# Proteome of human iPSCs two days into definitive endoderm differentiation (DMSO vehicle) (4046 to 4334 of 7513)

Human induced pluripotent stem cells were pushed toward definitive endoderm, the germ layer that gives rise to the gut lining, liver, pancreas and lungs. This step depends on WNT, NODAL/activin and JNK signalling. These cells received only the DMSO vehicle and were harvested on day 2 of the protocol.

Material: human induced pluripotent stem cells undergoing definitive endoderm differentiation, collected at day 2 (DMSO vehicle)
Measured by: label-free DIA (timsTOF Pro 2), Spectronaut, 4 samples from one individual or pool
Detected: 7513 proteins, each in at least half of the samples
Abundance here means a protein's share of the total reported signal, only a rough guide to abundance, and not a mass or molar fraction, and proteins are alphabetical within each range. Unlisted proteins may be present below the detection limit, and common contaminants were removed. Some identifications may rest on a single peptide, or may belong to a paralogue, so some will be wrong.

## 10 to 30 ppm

| symbol | accession | protein |
| --- | --- | --- |
| ACAA1 | P09110 | 3-ketoacyl-CoA thiolase, peroxisomal |
| ACSS3 | Q9H6R3 | Acyl-CoA synthetase short-chain family member 3, mitochondrial |
| ADAM19 | Q9H013 | Disintegrin and metalloproteinase domain-containing protein 19 |
| ADAMTS19 | Q8TE59 | A disintegrin and metalloproteinase with thrombospondin motifs 19 |
| AGAP1 | Q9UPQ3 | Arf-GAP with GTPase, ANK repeat and PH domain-containing protein 1 |
| AGO3 | Q9H9G7 | Protein argonaute-3 |
| AGTPBP1 | Q9UPW5 | Cytosolic carboxypeptidase 1 |
| ALG9 | Q9H6U8 | Alpha-1,2-mannosyltransferase ALG9 |
| ANO10 | Q9NW15 | Anoctamin-10 |
| ARHGEF10 | O15013 | Rho guanine nucleotide exchange factor 10 |
| ARHGEF16 | Q5VV41 | Rho guanine nucleotide exchange factor 16 |
| ARIH2 | O95376 | E3 ubiquitin-protein ligase ARIH2 |
| ARMCX2 | Q7L311 | Armadillo repeat-containing X-linked protein 2 |
| ATR | Q13535 | Serine/threonine-protein kinase ATR |
| BCAR1 | P56945 | Breast cancer anti-estrogen resistance protein 1 |
| BCKDK | O14874 | Branched-chain alpha-ketoacid dehydrogenase kinase |
| BCL10 | O95999 | B-cell lymphoma/leukemia 10 |
| BCL9L | Q86UU0 | B-cell CLL/lymphoma 9-like protein |
| BICD2 | Q8TD16 | Protein bicaudal D homolog 2 |
| BRAT1 | Q6PJG6 | Integrator complex assembly factor BRAT1 |
| BRCC3 | P46736 | Lys-63-specific deubiquitinase BRCC36 |
| BTAF1 | O14981 | TATA-binding protein-associated factor 172 |
| C11orf68 | Q9H3H3 | UPF0696 protein C11orf68 |
| C6orf132 | Q5T0Z8 | Uncharacterized protein C6orf132 |
| CABLES1 | Q8TDN4 | CDK5 and ABL1 enzyme substrate 1 |
| CANT1 | Q8WVQ1 | Soluble calcium-activated nucleotidase 1 |
| CARNMT1 | Q8N4J0 | Carnosine N-methyltransferase |
| CCDC25 | Q86WR0 | Coiled-coil domain-containing protein 25 |
| CCDC43 | Q96MW1 | Coiled-coil domain-containing protein 43 |
| CCND1 | P24385 | G1/S-specific cyclin-D1 |
| CD151 | P48509 | CD151 antigen |
| CD44 | P16070 | CD44 antigen |
| CDCA8 | Q53HL2 | Borealin |
| CDCP1 | Q9H5V8 | CUB domain-containing protein 1 |
| CDK16 | Q00536 | Cyclin-dependent kinase 16 |
| CENPM | Q9NSP4 | Centromere protein M |
| CEP44 | Q9C0F1 | Centrosomal protein of 44 kDa |
| CEP97 | Q8IW35 | Centrosomal protein of 97 kDa |
| CHD3 | Q12873 | Chromodomain-helicase-DNA-binding protein 3 |
| CHMP4C | Q96CF2 | Charged multivesicular body protein 4c |
| CIAO2A | Q9H5X1 | Cytosolic iron-sulfur assembly component 2A |
| CLDN7 | O95471 | Claudin-7 |
| COG5 | Q9UP83 | Conserved oligomeric Golgi complex subunit 5 |
| COG7 | P83436 | Conserved oligomeric Golgi complex subunit 7 |
| COPS7A | Q9UBW8 | COP9 signalosome complex subunit 7a |
| COQ3 | Q9NZJ6 | Ubiquinone biosynthesis O-methyltransferase, mitochondrial |
| COQ5 | Q5HYK3 | 2-methoxy-6-polyprenyl-1,4-benzoquinol methylase, mitochondrial |
| COX7A2L | O14548 | Cytochrome c oxidase subunit 7A2-like, mitochondrial |
| CPS1 | P31327 | Carbamoyl-phosphate synthase [ammonia], mitochondrial |
| CRYGD | P07320 | Gamma-crystallin D |
| CWC22 | Q9HCG8 | Pre-mRNA-splicing factor CWC22 homolog |
| CWC25 | Q9NXE8 | Pre-mRNA-splicing factor CWC25 homolog |
| DAB1 | O75553 | Disabled homolog 1 |
| DCX | O43602 | Neuronal migration protein doublecortin |
| DERPC | P0CG12 | Decreased expression in renal and prostate cancer protein |
| DLG5 | Q8TDM6 | Disks large homolog 5 |
| DNAJB4 | Q9UDY4 | DnaJ homolog subfamily B member 4 |
| DOCK8 | Q8NF50 | Dedicator of cytokinesis protein 8 |
| DSC2 | Q02487 | Desmocollin-2 |
| DVL2 | O14641 | Segment polarity protein dishevelled homolog DVL-2 |
| EEA1 | Q15075 | Early endosome antigen 1 |
| EFCAB13 | Q8IY85 | EF-hand calcium-binding domain-containing protein 13 |
| EFHD2 | Q96C19 | EF-hand domain-containing protein D2 |
| EHMT1 | Q9H9B1 | Histone-lysine N-methyltransferase EHMT1 |
| ELAVL2 | Q12926 | ELAV-like protein 2 |
| ELP5 | Q8TE02 | Elongator complex protein 5 |
| ENC1 | O14682 | Ectoderm-neural cortex protein 1 |
| EPB41L3 | Q9Y2J2 | Band 4.1-like protein 3 |
| EPN1 | Q9Y6I3 | Epsin-1 |
| ERBB2 | P04626 | Receptor tyrosine-protein kinase erbB-2 |
| ERVH48-1 | M5A8F1 | Suppressyn |
| ETHE1 | O95571 | Persulfide dioxygenase ETHE1, mitochondrial |
| EXD2 | Q9NVH0 | Exonuclease 3'-5' domain-containing protein 2 |
| EXOC2 | Q96KP1 | Exocyst complex component 2 |
| EXOG | Q9Y2C4 | Nuclease EXOG, mitochondrial |
| FAM120A | Q9NZB2 | Constitutive coactivator of PPAR-gamma-like protein 1 |
| FAM177A1 | Q8N128 | Protein FAM177A1 |
| FAM83D | Q9H4H8 | Protein FAM83D |
| FAM83F | Q8NEG4 | Protein FAM83F |
| FBXL18 | Q96ME1 | F-box/LRR-repeat protein 18 |
| FBXO3 | Q9UK99 | F-box only protein 3 |
| FBXO7 | Q9Y3I1 | F-box only protein 7 |
| FKRP | Q9H9S5 | Ribitol 5-phosphate transferase FKRP |
| FNTB | P49356 | Protein farnesyltransferase subunit beta |
| FOCAD | Q5VW36 | Focadhesin |
| FST | P19883 | Follistatin |
| GALK2 | Q01415 | N-acetylgalactosamine kinase |
| GAN | Q9H2C0 | Gigaxonin |
| GATA3 | P23771 | Trans-acting T-cell-specific transcription factor GATA-3 |
| GFM2 | Q969S9 | Ribosome-releasing factor 2, mitochondrial |
| GLE1 | Q53GS7 | mRNA export factor GLE1 |
| GNAO1 | P09471 | Guanine nucleotide-binding protein G(o) subunit alpha |
| GNE | Q9Y223 | Bifunctional UDP-N-acetylglucosamine 2-epimerase/N-acetylmannosamine kinase |
| GOSR1 | O95249 | Golgi SNAP receptor complex member 1 |
| GSE1 | Q14687 | Genetic suppressor element 1 |
| GTF2H2 | Q13888 | General transcription factor IIH subunit 2 |
| GUK1 | Q16774 | Guanylate kinase |
| HABP4 | Q5JVS0 | Intracellular hyaluronan-binding protein 4 |
| HCCS | P53701 | Holocytochrome c-type synthase |
| HMGN5 | P82970 | High mobility group nucleosome-binding domain-containing protein 5 |
| HOMER1 | Q86YM7 | Homer protein homolog 1 |
| HPS5 | Q9UPZ3 | BLOC-2 complex member HPS5 |
| ICMT | O60725 | Protein-S-isoprenylcysteine O-methyltransferase |
| ICOSLG | O75144 | ICOS ligand |
| IFI30 | P13284 | Gamma-interferon-inducible lysosomal thiol reductase |
| IFRD2 | Q12894 | Interferon-related developmental regulator 2 |
| IFT122 | Q9HBG6 | Intraflagellar transport protein 122 homolog |
| IKBIP | Q70UQ0 | Inhibitor of nuclear factor kappa-B kinase-interacting protein |
| INF2 | Q27J81 | Inverted formin-2 |
| INTS1 | Q8N201 | Integrator complex subunit 1 |
| INTS2 | Q9H0H0 | Integrator complex subunit 2 |
| INTS3 | Q68E01 | Integrator complex subunit 3 |
| IPO11 | Q9UI26 | Importin-11 |
| IPO13 | O94829 | Importin-13 |
| IPO8 | O15397 | Importin-8 |
| ISCU | Q9H1K1 | Iron-sulfur cluster assembly enzyme ISCU |
| ITGA6 | P23229 | Integrin alpha-6 |
| KBTBD2 | Q8IY47 | Kelch repeat and BTB domain-containing protein 2 |
| KCT2 | Q8NC54 | Keratinocyte-associated transmembrane protein 2 |
| KIDINS220 | Q9ULH0 | Kinase D-interacting substrate of 220 kDa |
| KIF15 | Q9NS87 | Kinesin-like protein KIF15 |
| KLHDC3 | Q9BQ90 | Kelch domain-containing protein 3 |
| KSR1 | Q8IVT5 | Kinase suppressor of Ras 1 |
| LIMCH1 | Q9UPQ0 | LIM and calponin homology domains-containing protein 1 |
| LIMK1 | P53667 | LIM domain kinase 1 |
| LMCD1 | Q9NZU5 | LIM and cysteine-rich domains protein 1 |
| LSM1 | O15116 | U6 snRNA-associated Sm-like protein LSm1 |
| MAGED1 | Q9Y5V3 | Melanoma-associated antigen D1 |
| MAP2K4 | P45985 | Dual specificity mitogen-activated protein kinase kinase 4 |
| MAST2 | Q6P0Q8 | Microtubule-associated serine/threonine-protein kinase 2 |
| MEAF6 | Q9HAF1 | Chromatin modification-related protein MEAF6 |
| MED12 | Q93074 | Mediator of RNA polymerase II transcription subunit 12 |
| MED16 | Q9Y2X0 | Mediator of RNA polymerase II transcription subunit 16 |
| MELK | Q14680 | Maternal embryonic leucine zipper kinase |
| MFF | Q9GZY8 | Mitochondrial fission factor |
| MGA | Q8IWI9 | MAX gene-associated protein |
| MIS18A | Q9NYP9 | Protein Mis18-alpha |
| MRPL12 | P52815 | Large ribosomal subunit protein bL12m |
| MRPL34 | Q9BQ48 | Large ribosomal subunit protein bL34m |
| MRPL48 | Q96GC5 | Large ribosomal subunit protein mL48 |
| MRPL52 | Q86TS9 | Large ribosomal subunit protein mL52 |
| MRPS24 | Q96EL2 | Small ribosomal subunit protein uS3m |
| MRPS33 | Q9Y291 | Small ribosomal subunit protein mS33 |
| MRPS6 | P82932 | Small ribosomal subunit protein bS6m |
| MT-ND1 | P03886 | NADH-ubiquinone oxidoreductase chain 1 |
| MTFP1 | Q9UDX5 | Mitochondrial fission process protein 1 |
| MTHFS | P49914 | 5-formyltetrahydrofolate cyclo-ligase |
| MTMR1 | Q13613 | Phosphatidylinositol-3-phosphate phosphatase MTMR1 |
| MTMR14 | Q8NCE2 | Phosphatidylinositol-3,5-bisphosphate 3-phosphatase MTMR14 |
| MTPAP | Q9NVV4 | Poly(A) RNA polymerase, mitochondrial |
| MVK | Q03426 | Mevalonate kinase |
| MYD88 | Q99836 | Myeloid differentiation primary response protein MyD88 |
| MYH14 | Q7Z406 | Myosin-14 |
| MYO9B | Q13459 | Unconventional myosin-IXb |
| NDUFA2 | O43678 | NADH dehydrogenase [ubiquinone] 1 alpha subcomplex subunit 2 |
| NDUFAF1 | Q9Y375 | Complex I intermediate-associated protein 30, mitochondrial |
| NDUFB5 | O43674 | NADH dehydrogenase [ubiquinone] 1 beta subcomplex subunit 5, mitochondrial |
| NEK3 | P51956 | Serine/threonine-protein kinase Nek3 |
| NEMP1 | O14524 | Nuclear envelope integral membrane protein 1 |
| NFKB2 | Q00653 | Nuclear factor NF-kappa-B p100 subunit |
| NFS1 | Q9Y697 | Cysteine desulfurase |
| NGLY1 | Q96IV0 | Peptide-N(4)-(N-acetyl-beta-glucosaminyl)asparagine amidase |
| NHSL3 | Q9P206 | NHS-like protein 3 |
| NKRF | O15226 | NF-kappa-B-repressing factor |
| NME1 | P15531 | Nucleoside diphosphate kinase A |
| NMU | P48645 | Neuromedin-U |
| NOPCHAP1 | Q8N5I9 | NOP protein chaperone 1 |
| NSUN5P2 | Q63ZY6 | Putative methyltransferase NSUN5C |
| PAFAH1B2 | P68402 | Platelet-activating factor acetylhydrolase IB subunit alpha2 |
| PCDHA6/PCDHA4/PCDHA8/… | Q9UN73 | Protocadherin alpha-6 |
| PCLAF | Q15004 | PCNA-associated factor |
| PDP2 | Q9P2J9 | [Pyruvate dehydrogenase [acetyl-transferring]]-phosphatase 2, mitochondrial |
| PDZD11 | Q5EBL8 | PDZ domain-containing protein 11 |
| PHC1 | P78364 | Polyhomeotic-like protein 1 |
| PHLDB1 | Q86UU1 | Pleckstrin homology-like domain family B member 1 |
| PI4K2A | Q9BTU6 | Phosphatidylinositol 4-kinase type 2-alpha |
| PIKFYVE | Q9Y2I7 | 1-phosphatidylinositol 3-phosphate 5-kinase |
| PIP4K2A | P48426 | Phosphatidylinositol 5-phosphate 4-kinase type-2 alpha |
| PIPOX | Q9P0Z9 | Peroxisomal sarcosine oxidase |
| PKN2 | Q16513 | Serine/threonine-protein kinase N2 |
| PLPP2 | O43688 | Phospholipid phosphatase 2 |
| POLB | P06746 | DNA polymerase beta |
| POLR1E | Q9GZS1 | DNA-directed RNA polymerase I subunit RPA49 |
| PPP1R8 | Q12972 | Nuclear inhibitor of protein phosphatase 1 |
| PPP2R3B | Q9Y5P8 | Serine/threonine-protein phosphatase 2A regulatory subunit B'' subunit beta |
| PRKCA | P17252 | Protein kinase C alpha type |
| PRKCZ | Q05513 | Protein kinase C zeta type |
| PRKG2 | Q13237 | cGMP-dependent protein kinase 2 |
| PRKRA | O75569 | Interferon-inducible double-stranded RNA-dependent protein kinase activator A |
| PRORP | O15091 | Mitochondrial ribonuclease P catalytic subunit |
| PRPF40B | Q6NWY9 | Pre-mRNA-processing factor 40 homolog B |
| QRSL1 | Q9H0R6 | Glutamyl-tRNA(Gln) amidotransferase subunit A, mitochondrial |
| QSER1 | Q2KHR3 | Glutamine and serine-rich protein 1 |
| QSOX2 | Q6ZRP7 | Sulfhydryl oxidase 2 |
| R3HCC1L | Q7Z5L2 | Coiled-coil domain-containing protein R3HCC1L |
| RAB5IF | Q9BUV8 | GEL complex subunit OPTI |
| RAB6B | Q9NRW1 | Ras-related protein Rab-6B |
| RAB9A | P51151 | Ras-related protein Rab-9A |
| RALGPS2 | Q86X27 | Ras-specific guanine nucleotide-releasing factor RalGPS2 |
| RAMAC | Q9BTL3 | RNA guanine-N7 methyltransferase activating subunit |
| RBM47 | A0AV96 | RNA-binding protein 47 |
| RCE1 | Q9Y256 | CAAX prenyl protease 2 |
| RIOX2 | Q8IUF8 | Ribosomal oxygenase 2 |
| RIPK1 | Q13546 | Receptor-interacting serine/threonine-protein kinase 1 |
| RPAP2 | Q8IXW5 | Putative RNA polymerase II subunit B1 CTD phosphatase RPAP2 |
| RPP25 | Q9BUL9 | Ribonuclease P protein subunit p25 |
| RREB1 | Q92766 | Ras-responsive element-binding protein 1 |
| RYR2 | Q92736 | Ryanodine receptor 2 |
| SBNO2 | Q9Y2G9 | Protein strawberry notch homolog 2 |
| SCARB2 | Q14108 | Lysosome membrane protein 2 |
| SEMA6A | Q9H2E6 | Semaphorin-6A |
| SETDB1 | Q15047 | Histone-lysine N-methyltransferase SETDB1 |
| SETMAR | Q53H47 | Histone-lysine N-methyltransferase SETMAR |
| SH3BP4 | Q9P0V3 | SH3 domain-binding protein 4 |
| SHANK2 | Q9UPX8 | SH3 and multiple ankyrin repeat domains protein 2 |
| SHOC2 | Q9UQ13 | Leucine-rich repeat protein SHOC-2 |
| SHTN1 | A0MZ66 | Shootin-1 |
| SLC12A9 | Q9BXP2 | Solute carrier family 12 member 9 |
| SLC35F2 | Q8IXU6 | Solute carrier family 35 member F2 |
| SLC38A1 | Q9H2H9 | Sodium-coupled neutral amino acid symporter 1 |
| SLC44A1 | Q8WWI5 | Choline transporter-like protein 1 |
| SLC6A6 | P31641 | Sodium- and chloride-dependent taurine transporter |
| SLFN13 | Q68D06 | Schlafen family member 13 |
| SLMAP | Q14BN4 | Sarcolemmal membrane-associated protein |
| SMC5 | Q8IY18 | Structural maintenance of chromosomes protein 5 |
| SMC6 | Q96SB8 | Structural maintenance of chromosomes protein 6 |
| SNAPC4 | Q5SXM2 | snRNA-activating protein complex subunit 4 |
| SNRNP27 | Q8WVK2 | U4/U6.U5 small nuclear ribonucleoprotein 27 kDa protein |
| SPG21 | Q9NZD8 | Maspardin |
| STAG1 | Q8WVM7 | Cohesin subunit SA-1 |
| STARD7 | Q9NQZ5 | StAR-related lipid transfer protein 7, mitochondrial |
| STK38 | Q15208 | Serine/threonine-protein kinase 38 |
| STK39 | Q9UEW8 | STE20/SPS1-related proline-alanine-rich protein kinase |
| STON2 | Q8WXE9 | Stonin-2 |
| STX8 | Q9UNK0 | Syntaxin-8 |
| SUFU | Q9UMX1 | Suppressor of fused homolog |
| SUGP2 | Q8IX01 | SURP and G-patch domain-containing protein 2 |
| SV2A | Q7L0J3 | Synaptic vesicle glycoprotein 2A |
| SYF2 | O95926 | Pre-mRNA-splicing factor SYF2 |
| SYNRG | Q9UMZ2 | Synergin gamma |
| TACO1 | Q9BSH4 | Translational activator of cytochrome c oxidase 1 |
| TAF9 | Q16594 | Transcription initiation factor TFIID subunit 9 |
| TARBP2 | Q15633 | RISC-loading complex subunit TARBP2 |
| TCF3 | P15923 | Transcription factor E2-alpha |
| TDP1 | Q9NUW8 | Tyrosyl-DNA phosphodiesterase 1 |
| TIMM21 | Q9BVV7 | Mitochondrial import inner membrane translocase subunit Tim21 |
| TMA16 | Q96EY4 | Translation machinery-associated protein 16 |
| TMED8 | Q6PL24 | Protein TMED8 |
| TMEM223 | A0PJW6 | Transmembrane protein 223 |
| TMEM38B | Q9NVV0 | Trimeric intracellular cation channel type B |
| TNKS | O95271 | Poly [ADP-ribose] polymerase tankyrase-1 |
| TPMT | P51580 | Thiopurine S-methyltransferase |
| TRAPPC13 | A5PLN9 | Trafficking protein particle complex subunit 13 |
| TRAPPC2/TRAPPC2B | P0DI81 | Trafficking protein particle complex subunit 2 |
| TRIM27 | P14373 | Zinc finger protein RFP |
| TRIOBP | Q9H2D6 | TRIO and F-actin-binding protein |
| TSKU | Q8WUA8 | Tsukushi |
| TSPYL1 | Q9H0U9 | Testis-specific Y-encoded-like protein 1 |
| TTC19 | Q6DKK2 | Tetratricopeptide repeat protein 19, mitochondrial |
| TTC28 | Q96AY4 | Tetratricopeptide repeat protein 28 |
| TWF1 | Q12792 | Twinfilin-1 |
| TXNDC15 | Q96J42 | Thioredoxin domain-containing protein 15 |
| TYW5 | A2RUC4 | tRNA wybutosine-synthesizing protein 5 |
| UBE2G2 | P60604 | Ubiquitin-conjugating enzyme E2 G2 |
| UBE3C | Q15386 | Ubiquitin-protein ligase E3C |
| UCKL1 | Q9NWZ5 | Uridine-cytidine kinase-like 1 |
| UFSP2 | Q9NUQ7 | Ufm1-specific protease 2 |
| UGGT2 | Q9NYU1 | UDP-glucose:glycoprotein glucosyltransferase 2 |
| UQCRH | P07919 | Cytochrome b-c1 complex subunit 6, mitochondrial |
| VAMP3 | Q15836 | Vesicle-associated membrane protein 3 |
| VANGL2 | Q9ULK5 | Vang-like protein 2 |
| VMA12 | Q8N511 | Vacuolar ATPase assembly protein VMA12 |
| VPS39 | Q96JC1 | Vam6/Vps39-like protein |
| VPS41 | P49754 | Vacuolar protein sorting-associated protein 41 homolog |
| WASHC3 | Q9Y3C0 | WASH complex subunit 3 |
| WDCP | Q9H6R7 | WD repeat and coiled-coil-containing protein |
| WDR24 | Q96S15 | GATOR2 complex protein WDR24 |
| WDR55 | Q9H6Y2 | WD repeat-containing protein 55 |
| WDR70 | Q9NW82 | WD repeat-containing protein 70 |
| WFS1 | O76024 | Wolframin |
| XXYLT1 | Q8NBI6 | Xyloside xylosyltransferase 1 |
| YRDC | Q86U90 | Threonylcarbamoyl-AMP synthase |
| ZFC3H1 | O60293 | Zinc finger C3H1 domain-containing protein |
| ZNF24 | P17028 | Zinc finger protein 24 |
| ZNF268 | Q14587 | Zinc finger protein 268 |
| ZNF730 | Q6ZMV8 | Putative zinc finger protein 730 |
| ZNHIT2 | Q9UHR6 | Zinc finger HIT domain-containing protein 2 |
| ZNHIT6 | Q9NWK9 | Box C/D snoRNA protein 1 |
| ZWILCH | Q9H900 | Protein zwilch homolog |